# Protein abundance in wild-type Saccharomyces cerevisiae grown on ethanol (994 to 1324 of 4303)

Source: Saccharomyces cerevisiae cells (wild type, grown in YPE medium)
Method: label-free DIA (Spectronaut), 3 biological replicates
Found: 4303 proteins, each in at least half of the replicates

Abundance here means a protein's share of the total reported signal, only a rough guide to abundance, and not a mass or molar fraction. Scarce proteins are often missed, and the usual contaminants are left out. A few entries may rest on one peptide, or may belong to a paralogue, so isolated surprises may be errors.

gene	protein_id	protein_name	abundance (ppm)
FMP52	P40008	Protein FMP52, mitochondrial	120
YMR196W	Q04336	Uncharacterized protein YMR196W	120
SPT5	P27692	Transcription elongation factor SPT5	120
ERG27	Q12452	3-keto-steroid reductase ERG27	120
YOR020W-A	Q3E824	Uncharacterized protein YOR020W-A	120
URA7	P28274	CTP synthase 1	120
BRX1	Q08235	Ribosome biogenesis protein BRX1	120
PUB1	P32588	Nuclear and cytoplasmic polyadenylated RNA-binding protein PUB1	120
DSK2	P48510	Ubiquitin domain-containing protein DSK2	120
MCM5	P29496	Minichromosome maintenance protein 5	120
AYR1	P40471	NADPH-dependent 1-acyldihydroxyacetone phosphate reductase	120
UBC13	P52490	Ubiquitin-conjugating enzyme E2 13	120
ENT3	P47160	Epsin-3	120
RPN7	Q06103	26S proteasome regulatory subunit RPN7	120
FRA1	Q07825	Putative Xaa-Pro aminopeptidase FRA1	120
YBL029C-A	Q3E756	UPF0768 protein YBL029C-A	120
GCS1	P35197	ADP-ribosylation factor GTPase-activating protein GCS1	120
NKP1	Q12493	Inner kinetochore subunit NKP1	120
RTG2	P32608	Retrograde regulation protein 2	120
TPK2	P06245	cAMP-dependent protein kinase type 2	120
PUP1	P25043	Proteasome subunit beta type-2	120
CNA1	P23287	Serine/threonine-protein phosphatase 2B catalytic subunit A1	120
SER3	P40054	D-3-phosphoglycerate dehydrogenase 1	120
RLI1	Q03195	Translation initiation factor RLI1	120
AAP1	P37898	Alanine/arginine aminopeptidase	120
NAS6	P50086	Probable 26S proteasome regulatory subunit p28	120
FET5	P43561	Iron transport multicopper oxidase FET5	120
PET10	P36139	Protein PET10	120
APE4	P38821	Aspartyl aminopeptidase 4	120
SDH4	P37298	Succinate dehydrogenase [ubiquinone] cytochrome b small subunit, mitochondrial	120
AIM2	P39721	Protein AIM2	120
GCD2	P12754	Translation initiation factor eIF2B subunit delta	110
ARG1	P22768	Argininosuccinate synthase	110
KTR1	P27810	Alpha-1,2 mannosyltransferase KTR1	110
DLD2	P46681	D-2-hydroxyglutarate--pyruvate transhydrogenase DLD2	110
ALT1	P52893	Alanine aminotransferase, mitochondrial	110
SUI1	P32911	Eukaryotic translation initiation factor eIF-1	110
MNN9	P39107	Mannan polymerase complexes subunit MNN9	110
GCY1	P14065	Glycerol 2-dehydrogenase (NADP(+))	110
HRP1	Q99383	Nuclear polyadenylated RNA-binding protein 4	110
NAT1	P12945	N-terminal acetyltransferase A complex subunit NAT1	110
KRE33	P53914	RNA cytidine acetyltransferase	110
STE23	Q06010	A-factor-processing enzyme	110
SPT6	P23615	Transcription elongation factor SPT6	110
NIF3	P53081	NGG1-interacting factor 3	110
SUC2	P00724	Invertase 2	110
SNZ1	Q03148	Pyridoxal 5'-phosphate synthase subunit SNZ1	110
YGR054W	P53235	Eukaryotic translation initiation factor 2A	110
AMD1	P15274	AMP deaminase	110
CNB1	P25296	Calcineurin subunit B	110
COX15	P40086	Heme A synthase COX15	110
CET1	O13297	mRNA-capping enzyme subunit beta	110
YNL115C	P53925	Uncharacterized vacuolar membrane protein YNL115C	110
DBP1	P24784	ATP-dependent RNA helicase DBP1	110
ECM38	Q05902	Glutathione hydrolase proenzyme	110
MIC19	P43594	MICOS complex subunit MIC19	110
COA6	Q3E846	Cytochrome c oxidase assembly factor 6	110
GRE2	Q12068	NADPH-dependent methylglyoxal reductase GRE2	110
PUF3	Q07807	mRNA-binding protein PUF3	110
GIM5	Q04493	Prefoldin subunit 5	110
VAC8	P39968	Vacuolar protein 8	110
IFA38	P38286	Very-long-chain 3-oxoacyl-CoA reductase	110
SSO2	P39926	Protein SSO2	110
RCN2	Q12044	Regulator of calcineurin 2	110
SEC63	P14906	Protein translocation protein SEC63	110
YAT2	P40017	Carnitine O-acetyltransferase YAT2	110
SNA2	P56508	Protein SNA2	110
RNA1	P11745	Ran GTPase-activating protein 1	110
PSE1	P32337	Importin subunit beta-3	110
CMK1	P27466	Calcium/calmodulin-dependent protein kinase I	110
UGA2	P38067	Succinate-semialdehyde dehydrogenase [NADP(+)]	110
SNF7	P39929	Vacuolar-sorting protein SNF7	110
CBF1	P17106	Centromere-binding protein 1	110
COX20	Q04935	Cytochrome c oxidase assembly protein COX20, mitochondrial	110
CIT3	P43635	Citrate synthase 3, mitochondrial	110
TMA10	Q06177	Translation machinery-associated protein 10	110
RSP5	P39940	E3 ubiquitin-protein ligase RSP5	110
GTS1	P40956	Protein GTS1	110
PAR32	Q12515	Protein PAR32	110
DOG2	P38773	2-deoxyglucose-6-phosphate phosphatase 2	110
MTD1	Q02046	Methylenetetrahydrofolate dehydrogenase [NAD(+)]	110
YLH47	Q06493	LETM1 domain-containing protein YLH47, mitochondrial	110
CDS1	P38221	Phosphatidate cytidylyltransferase	110
SER33	P40510	D-3-phosphoglycerate dehydrogenase 2	110
SRO9	P25567	RNA-binding protein SRO9	110
ISN1	Q99312	IMP-specific 5'-nucleotidase 1	110
RLP24	Q07915	Ribosome biogenesis protein RLP24	110
YKL033W-A	Q86ZR7	Probable pseudouridine-5'-phosphatase YKL033W-A	110
FMP46	P36141	Putative redox protein FMP46, mitochondrial	110
RPF2	P36160	Ribosome biogenesis protein RPF2	110
SGF11	Q03067	SAGA complex subunit SGF11	110
DBP2	P24783	ATP-dependent RNA helicase DBP2	110
RCL1	Q08096	rRNA processing protein RCL1	110
SNC2	P33328	Synaptobrevin homolog 2	110
RSC8	P43609	Chromatin structure-remodeling complex protein RSC8	110
RPA43	P46669	DNA-directed RNA polymerase I subunit RPA43	110
DID2	P69771	Vacuolar protein-sorting-associated protein 46	110
GCD6	P32501	Translation initiation factor eIF2B subunit epsilon	100
YKL069W	P36088	Free methionine-R-sulfoxide reductase	100
PKC1	P24583	Protein kinase C-like 1	100
ERP1	Q05359	Protein ERP1	100
OXP1	P28273	5-oxoprolinase	100
GPP2	P40106	Glycerol-1-phosphate phosphohydrolase 2	100
KIN1	P13185	Serine/threonine protein kinase KIN1	100
RSM19	P53733	Small ribosomal subunit protein uS19m	100
RVS167	P39743	Reduced viability upon starvation protein 167	100
TOM7	P53507	Mitochondrial import receptor subunit TOM7	100
MRI1	Q06489	Methylthioribose-1-phosphate isomerase	100
URM1	P40554	Ubiquitin-related modifier 1	100
PMR1	P13586	Calcium-transporting ATPase 1	100
RCF1	Q03713	Respiratory supercomplex factor 1, mitochondrial	100
MAS1	P10507	Mitochondrial-processing peptidase subunit beta	100
HCH1	P53834	Hsp90 co-chaperone HCH1	100
HSP42	Q12329	Heat shock protein 42	100
ERG4	P25340	Delta(24(24(1)))-sterol reductase ERG4	100
SIT4	P20604	Serine/threonine-protein phosphatase PP1-1	100
SLA2	P33338	Protein SLA2	100
YIP3	P53633	Prenylated Rab acceptor 1	100
TY1A-OL	Q92392	Transposon Ty1-OL Gag polyprotein	100
CHS5	Q12114	Chitin biosynthesis protein CHS5	100
PRE2	P30656	Proteasome subunit beta type-5	100
SDS22	P36047	Protein phosphatase 1 regulatory subunit SDS22	100
SSA3	P09435	Heat shock protein SSA3	100
RBK1	P25332	Ribokinase	100
NCE102	Q12207	Non-classical export protein 2	100
EMC5	P40540	ER membrane protein complex subunit 5	100
MTF2	P10849	Mitochondrial translation factor 2	100
AIM17	P23180	Probable oxidoreductase AIM17	100
YML079W	Q03629	Uncharacterized protein YML079W	100
AIM19	P40502	Altered inheritance of mitochondria protein 19, mitochondrial	100
COX14	P39103	Cytochrome c oxidase assembly protein COX14	100
CHO1	P08456	CDP-diacylglycerol--serine O-phosphatidyltransferase	100
APT1	P49435	Adenine phosphoribosyltransferase 1	100
YLR460C	P54007	Uncharacterized protein YLR460C	100
RPB5	P20434	DNA-directed RNA polymerases I, II, and III subunit RPABC1	100
DLD3	P39976	D-2-hydroxyglutarate--pyruvate transhydrogenase DLD3	100
NET1	P47035	Nucleolar protein NET1	100
PDR5	P33302	Pleiotropic ABC efflux transporter of multiple drugs	100
STT3	P39007	Dolichyl-diphosphooligosaccharide--protein glycosyltransferase subunit STT3	99
GPG1	P53130	Heterotrimeric G protein gamma subunit GPG1	99
PEX15	Q08215	Peroxisomal membrane protein PEX15	99
PHO5	P00635	Repressible acid phosphatase	99
SAC1	P32368	Phosphatidylinositol-3-phosphatase SAC1	99
LSG1	P53145	Large subunit GTPase 1	99
SNF1	P06782	Carbon catabolite-derepressing protein kinase	99
YOL057W	Q08225	Probable dipeptidyl peptidase 3	99
HAM1	P47119	Inosine triphosphate pyrophosphatase	99
MOT1	P32333	TATA-binding protein-associated factor MOT1	99
CKA1	P15790	Casein kinase II subunit alpha	98
YDL086W	Q07505	Putative carboxymethylenebutenolidase	98
PRS1	P32895	Ribose-phosphate pyrophosphokinase 1	98
CWH43	P25618	Protein CWH43	98
UBC7	Q02159	Ubiquitin-conjugating enzyme E2 7	98
PTC3	P34221	Protein phosphatase 2C homolog 3	98
EUG1	P32474	Protein disulfide-isomerase EUG1	98
CAP2	P13517	F-actin-capping protein subunit beta	98
GBP2	P25555	Serine/arginine (SR)-type shuttling mRNA binding protein GBP2	98
AIM24	P47127	Altered inheritance of mitochondria protein 24, mitochondrial	97
PEX19	Q07418	Peroxisomal membrane protein import receptor PEX19	97
CAT2	P32796	Carnitine O-acetyltransferase, mitochondrial	97
MDG1	P53885	Signal transduction protein MDG1	97
GPA1	P08539	Guanine nucleotide-binding protein alpha-1 subunit	97
TMA108	P40462	Protein TMA108	97
ESS1	P22696	Peptidyl-prolyl cis-trans isomerase ESS1	97
UBA4	P38820	Adenylyltransferase and sulfurtransferase UBA4	97
SOL3	P38858	6-phosphogluconolactonase 3	97
FSH1	P38777	Family of serine hydrolases 1	96
KRI1	P42846	Protein KRI1	96
PTC2	P39966	Protein phosphatase 2C homolog 2	96
ABP140	Q08641	tRNA(Thr) (cytosine(32)-N(3))-methyltransferase	96
GSC2	P40989	1,3-beta-glucan synthase component GSC2	96
RCF2	P53721	Respiratory supercomplex factor 2, mitochondrial	96
YMR090W	Q04304	UPF0659 protein YMR090W	96
RPA135	P22138	DNA-directed RNA polymerase I subunit RPA135	96
TPA1	P40032	Prolyl 3,4-dihydroxylase TPA1	96
RIM4	P38741	Meiotic activator RIM4	96
RRF1	P38771	Ribosome-recycling factor, mitochondrial	96
RBG2	P53295	Ribosome-interacting GTPase 2	96
PAT1	P25644	Deadenylation-dependent mRNA-decapping factor PAT1	95
YAK1	P14680	Dual specificity protein kinase YAK1	95
PSD1	P39006	Phosphatidylserine decarboxylase proenzyme 1, mitochondrial	95
SMI1	P32566	Cell wall assembly regulator SMI1	95
YKL100C	P34248	Probable intramembrane protease YKL100C	95
MRPL9	P31334	Large ribosomal subunit protein uL3m	95
NOP10	Q6Q547	H/ACA ribonucleoprotein complex subunit NOP10	95
ZTA1	P38230	Probable quinone oxidoreductase	95
MGM101	P32787	Mitochondrial genome maintenance protein MGM101	94
RPA34	P47006	DNA-directed RNA polymerase I subunit RPA34	94
TPO3	Q06451	Polyamine transporter 3	94
OSM1	P21375	Fumarate reductase 2	94
CSR1	Q06705	Phosphatidylinositol transfer protein CSR1	94
TSC3	Q3E790	Serine palmitoyltransferase-regulating protein TSC3	94
PAM16	P42949	Mitochondrial import inner membrane translocase subunit TIM16	94
NGR1	P32831	Negative growth regulatory protein NGR1	93
EMC1	P25574	ER membrane protein complex subunit 1	93
RBG1	P39729	Ribosome-interacting GTPase 1	93
KEX1	P09620	Pheromone-processing carboxypeptidase KEX1	93
STF1	P01098	F(1)-ATPase inhibitor STF1, mitochondrial	93
HOG1	P32485	Mitogen-activated protein kinase HOG1	93
IMH1	Q06704	Golgin IMH1	93
MRPL28	P36527	Large ribosomal subunit protein mL40	93
PCM1	P38628	Phosphoacetylglucosamine mutase	92
SHS1	Q07657	Seventh homolog of septin 1	92
RAD23	P32628	UV excision repair protein RAD23	92
MAS2	P11914	Mitochondrial-processing peptidase subunit alpha	92
CCR4	P31384	CCR4-Not complex 3'-5'-exoribonuclease subunit Ccr4	92
CHZ1	P40019	Histone H2A.Z-specific chaperone CHZ1	92
RDI1	Q12434	Rho GDP-dissociation inhibitor	92
ARH1	P48360	Probable NADPH:adrenodoxin oxidoreductase, mitochondrial	92
YME1	P32795	Mitochondrial inner membrane i-AAA protease supercomplex subunit YME1	92
SRP21	P32342	Signal recognition particle subunit SRP21	91
SXM1	Q04175	Importin beta SMX1	91
ORM2	Q06144	Protein ORM2	91
PHO84	P25297	Inorganic phosphate transporter PHO84	90
DOS2	P54858	Protein DOS2	90
PBP1	P53297	PAB1-binding protein 1	90
ARD1	P07347	N-terminal acetyltransferase A complex catalytic subunit ARD1	90
MSC3	Q05812	Meiotic sister-chromatid recombination protein 3	90
FIT2	Q08906	Facilitator of iron transport 2	90
ISW2	Q08773	ISWI chromatin-remodeling complex ATPase ISW2	90
NIP7	Q08962	60S ribosome subunit biogenesis protein NIP7	90
MIC26	P50087	MICOS subunit MIC26	90
ERB1	Q04660	Ribosome biogenesis protein ERB1	90
PGA3	Q12746	Plasma membrane-associated coenzyme Q6 reductase PGA3	90
TRM8	Q12009	tRNA (guanine-N(7)-)-methyltransferase	89
BNA3	P47039	Probable kynurenine--oxoglutarate transaminase BNA3	89
SLC1	P33333	1-acyl-sn-glycerol-3-phosphate acyltransferase	89
SDS24	P38314	Protein SDS24	89
LAM6	Q08001	Membrane-anchored lipid-binding protein LAM6	89
SRP14	P38985	Signal recognition particle subunit SRP14	89
GLY1	P37303	Low specificity L-threonine aldolase	89
CAB2	P40506	Phosphopantothenate--cysteine ligase CAB2	89
FMP10	P40098	Uncharacterized mitochondrial membrane protein FMP10	89
MNN5	P46982	Alpha-1,2-mannosyltransferase MNN5	89
HIS5	P07172	Histidinol-phosphate aminotransferase	88
COT1	P32798	Vacuolar zinc transporter COT1	88
CCS1	P40202	Superoxide dismutase 1 copper chaperone	88
CYM1	P32898	Presequence protease, mitochondrial	88
ISU1	Q03020	Iron sulfur cluster assembly protein 1, mitochondrial	88
RAD1	P06777	DNA repair protein RAD1	88
SEC66	P33754	Translocation protein SEC66	88
GPM2	Q12008	Phosphoglycerate mutase 2	88
CDC21	P06785	Thymidylate synthase	88
GND2	P53319	6-phosphogluconate dehydrogenase, decarboxylating 2	88
RPB4	P20433	DNA-directed RNA polymerase II subunit RPB4	88
ADH6	Q04894	NADP-dependent alcohol dehydrogenase 6	87
KEL1	P38853	Kelch repeat-containing protein 1	87
YJR096W	P47137	Uncharacterized oxidoreductase YJR096W	87
RPC19	P28000	DNA-directed RNA polymerases I and III subunit RPAC2	87
YMR087W	Q04299	Probable ADP-ribose 1''-phosphate phosphatase YML087W	87
KRE2	P27809	Glycolipid 2-alpha-mannosyltransferase	87
TOH1	P46992	Probable circularly permuted 1,3-beta-glucanase YJL171C	87
SGV1	P23293	Serine/threonine-protein kinase BUR1	87
OAC1	P32332	Mitochondrial oxaloacetate transport protein	86
PEP1	P32319	Vacuolar protein sorting/targeting protein VPS10	86
SOL1	P50278	6-phosphogluconolactonase-like protein 1	86
SLY1	P22213	Protein SLY1	86
AIM18	P38884	Altered inheritance of mitochondria protein 18, mitochondrial	86
SPS19	P32573	Peroxisomal 2,4-dienoyl-CoA reductase SPS19 [(3E)-enoyl-CoA-producing]	86
EBP2	P36049	rRNA-processing protein EBP2	85
DBP8	P38719	ATP-dependent RNA helicase DBP8	85
REX2	P54964	Oligoribonuclease, mitochondrial	85
MSS116	P15424	ATP-dependent RNA helicase MSS116, mitochondrial	85
TIM23	P32897	Mitochondrial import inner membrane translocase subunit TIM23	85
MSC7	P38694	Putative aldehyde dehydrogenase-like protein YHR039C	85
NVJ2	Q06833	Nucleus-vacuole junction protein 2	85
CTR9	P89105	RNA polymerase-associated protein CTR9	85
MAE1	P36013	NAD-dependent malic enzyme, mitochondrial	85
CMK2	P22517	Calcium/calmodulin-dependent protein kinase II	84
FYV4	P38783	Small ribosomal subunit protein mS41	84
MIC10	Q96VH5	MICOS complex subunit MIC10	84
NOP13	P53883	Nucleolar protein 13	84
RRS1	Q08746	Regulator of ribosome biosynthesis	84
IMA3/IMA4/IMA2	P0CW40	Oligo-1,6-glucosidase IMA3	84
GSH2	Q08220	Glutathione synthetase GSH2	84
IML2	P47031	Inclusion body clearance protein IML2	84
PUT1	P09368	Proline dehydrogenase, mitochondrial	84
ALG9	P53868	Alpha-1,2-mannosyltransferase ALG9	83
SIL1	Q08199	Nucleotide exchange factor SIL1	83
YBT1	P32386	ATP-dependent bile acid permease	83
MCM1	P11746	Pheromone receptor transcription factor	83
PRE4	P30657	Proteasome subunit beta type-7	83
ATP6	P00854	ATP synthase subunit a	83
DCP2	P53550	m7GpppN-mRNA hydrolase	83
YLR307C-A	Q3E825	Uncharacterized protein YLR307C-A	83
TIM13	P53299	Mitochondrial import inner membrane translocase subunit TIM13	83
RSM10	Q03201	Small ribosomal subunit protein uS10m	83
AIM21	P40563	Altered inheritance of mitochondria protein 21	83
PSP2	P50109	Protein PSP2	83
PHO81	P17442	Phosphate system positive regulatory protein PHO81	83
RER1	P25560	Protein RER1	83
DOT5	P40553	Peroxiredoxin DOT5	83
YIP4	P53093	Protein YIP4	82
POB3	Q04636	FACT complex subunit POB3	82
STB3	Q12427	Protein STB3	82
GLO4	Q12320	Hydroxyacylglutathione hydrolase, mitochondrial	82
EHD3	P28817	Small ribosomal subunit protein mS47	82
SEH1	P53011	Nucleoporin SEH1	81
MRP51	Q02950	Small ribosomal subunit protein bS1m	81
RHB1	P25378	GTP-binding protein RHB1	81
DOP1	Q03921	Protein DOP1	81
SEN1	Q00416	Helicase SEN1	81
NCL1	P38205	Multisite-specific tRNA:(cytosine-C(5))-methyltransferase	81
ATG42	P38109	Vacuolar serine-type carboxypeptidase ATG42	81
FOL3	Q12676	Dihydrofolate synthetase	81
MRPL25	P23369	Large ribosomal subunit protein mL59	81
STF2	P16965	ATPase-stabilizing factor 15 kDa protein	81
RTS1	P38903	Serine/threonine-protein phosphatase 2A 56 kDa regulatory subunit delta isoform	81
TRM1	P15565	tRNA (guanine(26)-N(2))-dimethyltransferase, mitochondrial	81
PCC1	Q3E833	EKC/KEOPS complex subunit PCC1	81
BRO1	P48582	Vacuolar-sorting protein BRO1	81
MRPL4	P36517	Large ribosomal subunit protein uL29m	81
NOP7	P53261	Pescadillo homolog	80
YPK2	P18961	Serine/threonine-protein kinase YPK2/YKR2	80
YPQ1	Q12010	Vacuolar lysine transporter YPQ1	80
DLS1	P40366	Protein DLS1	80
COG7	P53195	Conserved oligomeric Golgi complex subunit 7	80
MRPL3	P36516	Large ribosomal subunit protein mL44	80
ARE2	P53629	Sterol O-acyltransferase 2	80
TWF1	P53250	Twinfilin-1	79
NRD1	P53617	Protein NRD1	79
GGA2	P38817	ADP-ribosylation factor-binding protein GGA2	79
REH1	Q06709	Cytoplasmic 60S subunit biogenesis factor REH1	79
CHO2	P05374	Phosphatidylethanolamine N-methyltransferase	79
GPD2	P41911	Glycerol-3-phosphate dehydrogenase [NAD(+)] 2, mitochondrial	78
CDC10	P25342	Cell division control protein 10	78
RRB1	Q04225	Ribosome assembly protein RRB1	78
CDC73	Q06697	Cell division control protein 73	78
NIT3	P49954	Omega-amidase NIT3	78
LSO2	Q3E772	Protein LSO2	78
ELO2	P25358	Fatty acid elongase 2	78